Title: TG 16:1_38:2

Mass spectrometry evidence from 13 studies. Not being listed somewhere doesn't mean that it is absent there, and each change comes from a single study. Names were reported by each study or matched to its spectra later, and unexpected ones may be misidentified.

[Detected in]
blood plasma (Homo sapiens)	3 studies
liver (Mus musculus)	2 studies
blood serum (Homo sapiens)	1 study
umbilical cord blood plasma (Homo sapiens)	1 study
MCF-7 cells (Homo sapiens)	1 study
T-47D cells (Homo sapiens)	1 study
A549 cells (Homo sapiens)	1 study
T3M4 cells (Homo sapiens)	1 study
bone marrow-derived macrophages (Mus musculus)	1 study
liver tumor (Mus musculus)	1 study
white adipose tissue (Myotis lucifugus)	1 study

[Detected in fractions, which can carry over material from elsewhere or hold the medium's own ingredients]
SH-SY5Y cells, endolysosomes (Homo sapiens)	1 study

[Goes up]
acetylated LDL preload vs untreated — bone marrow-derived macrophages from male C57BL/6J mice — 3.7× (n=4)
TLR2 ligand (48 h) vs untreated — bone marrow-derived macrophages from male C57BL/6J mice — 2.2× (n=4)
TLR3 ligand (48 h) vs untreated — bone marrow-derived macrophages from male C57BL/6J mice — 14× (n=4)
TLR4 ligand (48 h) vs untreated — bone marrow-derived macrophages from male C57BL/6J mice — 26× (n=4); this study has 7 more such comparisons
TLR2 ligand (48 h) vs untreated — bone marrow-derived macrophages differentiated in culture from C57BL/6J mice — 2.4× (n=4)
TLR3 ligand (48 h) vs untreated — bone marrow-derived macrophages differentiated in culture from C57BL/6J mice — 7.6× (n=4)
TLR4 ligand (48 h) vs untreated — bone marrow-derived macrophages differentiated in culture from C57BL/6J mice — 6× (n=4)
TLR7 ligand (48 h) vs untreated — bone marrow-derived macrophages differentiated in culture from C57BL/6J mice — 4.6× (n=4)
TLR9 ligand (48 h) vs untreated — bone marrow-derived macrophages differentiated in culture from C57BL/6J mice — 2.7× (n=4)
TLR2 ligand (48 h) vs untreated — bone marrow-derived macrophages from C57BL/6J mice — 3.4× (n=4)
TLR3 ligand (48 h) vs untreated — bone marrow-derived macrophages from C57BL/6J mice — 17× (n=4)
TLR4 ligand (48 h) vs untreated — bone marrow-derived macrophages from C57BL/6J mice — 8.2× (n=4)
TLR7 ligand (48 h) vs untreated — bone marrow-derived macrophages from C57BL/6J mice — 8.9× (n=4)
TLR9 ligand (48 h) vs untreated — bone marrow-derived macrophages from C57BL/6J mice — 4.6× (n=4)
interferon-gamma vs untreated — bone marrow-derived macrophages from C57BL/6J mice, wild-type — 2.1× (n=4)
TLR3 ligand vs untreated — bone marrow-derived macrophages from C57BL/6J mice, wild-type — 4.8× (n=4)
TLR4 ligand vs untreated — bone marrow-derived macrophages from C57BL/6J mice, wild-type — 2.8× (n=4)
TLR4 ligand plus interferon-gamma vs untreated — bone marrow-derived macrophages from C57BL/6J mice, wild-type — 5.5× (n=4); this study has 3 more such comparisons
high fat diet vs control diet, both PBS injected — liver of adult male C57BL/6N mice — 8.7× (n=4)
chronic 10% CCl4 vs olive oil control — liver of adult male mice — 2.3× (n=6)

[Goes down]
giredestrant (14 days) vs DMSO — human MCF-7 breast cancer cells — 1.8× (n=4)
giredestrant (1 nM, 7 days) vs DMSO — human T-47D breast cancer cells — 2.3× (n=4)
palbociclib (200 nM, 7 days) vs DMSO — human T-47D breast cancer cells — 1.5× (n=4)
giredestrant plus palbociclib (7 days) vs DMSO — human T-47D breast cancer cells — 5.8× (n=4)